HSC82 (ATP-dependent molecular chaperone HSC82) in Saccharomyces cerevisiae

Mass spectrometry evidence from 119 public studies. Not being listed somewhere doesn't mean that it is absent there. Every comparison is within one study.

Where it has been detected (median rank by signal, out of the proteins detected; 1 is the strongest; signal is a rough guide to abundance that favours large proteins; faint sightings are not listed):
  meiotic cells  no. 9 of 2600 (1 study)
  cultured cells  no. 34 of 2500 (98 studies, middle half 15 to 130)
  colonies  no. 40 of 2500 (1 study)

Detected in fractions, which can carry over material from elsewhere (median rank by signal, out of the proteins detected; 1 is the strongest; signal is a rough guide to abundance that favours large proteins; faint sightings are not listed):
  cultured cells, insoluble fraction  no. 17 of 3000 (2 studies, 11 to 23)
  cultured cells, chromatin  no. 29 of 4300 (2 studies, 10 to 48)
  cultured cells, soluble fraction  no. 21 of 2200 (4 studies, 11 to 29)
  cultured cells, nucleus  no. 42 of 3400 (2 studies, 13 to 72)
  cultured cells, cytosol  no. 40 of 2600 (1 study)
  cultured cells, ribosomes  no. 97 of 1900 (1 study)
  cultured cells, 1,000 g pellet  no. 140 of 3900 (1 study)
  cultured cells, 12,000 g pellet  no. 140 of 3600 (1 study)
  cultured cells, vacuoles  no. 100 of 2000 (2 studies, 48 to 160)
  cultured cells, 6,000 g pellet  no. 150 of 4000 (1 study)
  cultured cells, 3,000 g pellet  no. 160 of 3900 (1 study)
  cultured cells, 24,000 g pellet  no. 160 of 3400 (1 study)
  cultured cells, pellet fraction (high molecular weight complexes)  no. 80 of 830 (1 study)
  cultured cells, mitochondria  no. 250 of 2800 (4 studies, 200 to 610)
  cultured cells, monosome fraction F1  no. 160 of 1000 (1 study)
  cultured cells, 78,000 g pellet  no. 280 of 2800 (1 study)
  cultured cells, polysome fraction F3  no. 180 of 840 (1 study)
  cultured cells, polysome fraction F2 (disomes)  no. 200 of 920 (1 study)
  cultured cells, polysome fraction F4  no. 180 of 810 (1 study)
  cultured cells, vacuolar membrane  no. 500 of 2600 (1 study)
  cultured cells, ER membranes, Elo3 immunoisolation  no. 610 of 2100 (1 study)
  cultured cells, ER membranes, Rtn1 immunoisolation  no. 650 of 2300 (1 study)

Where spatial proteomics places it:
  cytosol  yeast cells

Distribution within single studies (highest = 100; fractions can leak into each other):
  fractions of cultured cells: whole 100, carbonate-washed membranes 29, ER membranes, Rtn1 immunoisolation 26, crude membranes 22
  fractions of cultured cells: 100 kDa filter retentate 100, 30 kDa filter retentate 35, 50 kDa filter retentate 21
  fractions of cultured cells: cytosol 100, 3,000 g pellet 30, 1,000 g pellet 30, 12,000 g pellet 23, down to 78,000 g pellet 7

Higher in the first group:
  rpn4 deletion vs wild type, both untreated, in wild-type Saccharomyces cerevisiae cells grown in SCD medium: 1.5-fold (n=4)
  37 °C for 30 min vs 25 °C, in soluble fraction of Saccharomyces cerevisiae cultures: 1.6-fold (n=6)
  42 °C for 30 min vs 25 °C, in soluble fraction of Saccharomyces cerevisiae cultures: 1.7-fold (n=6)
  37 °C for 30 min then recovery at 25 °C vs 25 °C, in soluble fraction of Saccharomyces cerevisiae cultures: 1.7-fold (n=3)
  heat stress 37 °C for 30 min vs 25 °C, both with bortezomib, in Saccharomyces cerevisiae cells in culture, treated with bortezomib: 1.6-fold (n=3)
  heat stress 42 °C for 30 min vs 25 °C, both with bortezomib, in Saccharomyces cerevisiae cells in culture, treated with bortezomib: 1.6-fold (n=3)
  12 °C vs 30 °C, in Saccharomyces cerevisiae bioethanol strain Ethanol Red grown in anaerobic glucose-limited chemostats: 3.2-fold (n=3)
  42 °C for 60 min vs 25 °C, wild type, in Saccharomyces cerevisiae cells: 1.9-fold (n=3)
  37 °C for 60 min vs 25 °C, wild type, in Saccharomyces cerevisiae cells: 2-fold (n=2)
  41°C for 4 h vs 25°C, in wild-type, in Saccharomyces cerevisiae BY4741 cells grown in YPD: 2.2-fold (n=3)
  heat stress (39 C) vs unstressed, in formaldehyde cross-linked total lysate (low-speed clarified) of Saccharomyces cerevisiae cells expressing Myc-tagged Tpk3: 2.1-fold (n=3)
  heat stress (39 C) vs unstressed, supernatant fraction, in high-speed sedimentation fractions of cross-linked lysate of Saccharomyces cerevisiae cells expressing Myc-tagged Tpk3: 2-fold (n=3)

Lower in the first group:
  stationary phase vs logarithmic phase, both in YPD medium, in Saccharomyces cerevisiae cells: 7-fold (n=2)
  Hsf1 depletion with Msn2/Msn4 deletion vs wild type, at 37 °C for 60 min, in Saccharomyces cerevisiae cells: 1.7-fold (n=3)
  Hsf1 depletion with Msn2/Msn4 deletion vs wild type, at 42 °C for 60 min, in Saccharomyces cerevisiae cells: 1.7-fold (n=3)
  Hsf1 depletion with Msn2/Msn4 deletion vs control strain, at 37 °C for 30 min, in Saccharomyces cerevisiae anchor-away strain cells: 2.2-fold (n=3)
  Hsf1 depletion with Msn2/Msn4 deletion vs control strain, at 42 °C for 30 min, in Saccharomyces cerevisiae anchor-away strain cells: 1.8-fold (n=3)

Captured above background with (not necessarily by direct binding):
  GFP-Sgt1 pull-down vs GFP alone, at 30 °C, in anti-GFP pull-downs from Saccharomyces cerevisiae cells expressing GFP or GFP-Sgt1: 6.3-fold (n=4)
  GFP-Sgt1 pull-down vs GFP alone, after heat shock at 42 °C for 30 min, in anti-GFP pull-downs from Saccharomyces cerevisiae cells expressing GFP or GFP-Sgt1: 13-fold (n=4)
  wild-type uS5-FTP pull-down vs FTP alone, in FTP affinity purifications from Saccharomyces cerevisiae cells: 2.6-fold (n=4)
  His-Hsc82 pull-down vs untagged strain pull-down, in cobalt-affinity pull-downs from UV-irradiated Saccharomyces cerevisiae W303 cells: 100-fold (n=3)
  His-Hsp90-Bpa pull-down vs untagged strain pull-down, in cobalt-affinity pull-downs from UV-irradiated Saccharomyces cerevisiae W303 cells: 60-fold (n=3)
  V5-Pdr3 pull-down vs untagged control, both under import stress, in anti-V5 pull-downs of V5-Pdr3 from W303 yeast cells vs anti-V5 pull-downs from W303 yeast cells (no V5 tag control): 2.1-fold (n=2)

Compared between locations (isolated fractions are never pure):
  pellet vs supernatant fraction, unstressed, in high-speed sedimentation fractions of cross-linked lysate of Saccharomyces cerevisiae cells expressing Myc-tagged Tpk3: 2.6-fold lower (n=3)
  Elo3-isolated ER membranes vs whole cell lysate, in Saccharomyces cerevisiae cells expressing Elo3 bait grown in SCD complete medium: 1.9-fold lower (n=3)
  Rtn1-isolated ER membranes vs whole cell lysate, in Saccharomyces cerevisiae cells expressing Rtn1 bait grown in SCD complete medium: 1.9-fold lower (n=3)

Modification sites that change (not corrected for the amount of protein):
  S330 phosphorylation (P15108): starvation vs exponential growth, in Saccharomyces cerevisiae BY4741 cells: 2.2-fold higher (n=2)
  S415 phosphorylation (P15108): nitrogen starvation vs exponential growth, wild type, in Saccharomyces cerevisiae wild-type cells grown in synthetic dextrose complete medium: 1.5-fold higher (n=6)
  S598 phosphorylation (P15108): starvation vs exponential growth, in Saccharomyces cerevisiae BY4741 cells: 2.5-fold higher (n=2)
  S615 phosphorylation (P15108): 8 days of starvation vs exponential growth, both untreated, in Saccharomyces cerevisiae cells grown in SD medium: quantified only in day 8 untreated (n=3)
  T529 phosphorylation (P15108): 8 days of starvation vs exponential growth, both untreated, in Saccharomyces cerevisiae cells grown in SD medium: quantified only in day 8 untreated (n=3)
  T529 phosphorylation (P15108): heat shock vs exponential growth, both untreated, in Saccharomyces cerevisiae cells grown in SD medium: quantified only in heat shock untreated (n=3)
  T529 phosphorylation (P15108): starvation vs exponential growth, in Saccharomyces cerevisiae BY4741 cells: 11-fold higher (n=2)